== EMB (Embigin), Bos taurus ==

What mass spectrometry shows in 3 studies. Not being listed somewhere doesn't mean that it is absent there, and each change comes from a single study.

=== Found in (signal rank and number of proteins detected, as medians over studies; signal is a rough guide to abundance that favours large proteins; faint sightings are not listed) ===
- testis: no. 2800 of 4400 (1 study)

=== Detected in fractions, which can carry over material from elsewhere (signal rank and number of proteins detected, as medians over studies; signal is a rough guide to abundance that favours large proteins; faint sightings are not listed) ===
- rod outer segments, membranes: no. 250 of 2900 (1 study)
- uterine fluid, extracellular vesicles: no. 320 of 2100 (1 study)